Title: puraa, Pur-alpha in Danio rerio

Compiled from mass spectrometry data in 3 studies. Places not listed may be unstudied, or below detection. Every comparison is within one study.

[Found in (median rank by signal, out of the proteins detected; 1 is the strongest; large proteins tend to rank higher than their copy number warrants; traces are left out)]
- ventricle  #590 of 5000 (1 study)
- atrium  #800 of 5300 (1 study)
- PAC2 cells  #1500 of 6400 (1 study)
- tectum and habenula  #500 of 720 (1 study)

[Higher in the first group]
- day 14 (stationary phase) vs day 8 (exponential phase), in zebrafish PAC2 embryonic cell line cultured cells: 1.6-fold (n=4)
- day 28 (late stationary phase) vs day 4 (early exponential phase), in zebrafish PAC2 embryonic cell line cultured cells: 3.2-fold (n=3)
- day 18 (early stationary phase) vs day 7 (mid-exponential phase), in zebrafish PAC2 embryonic cell line cultured cells: 2.4-fold (n=3)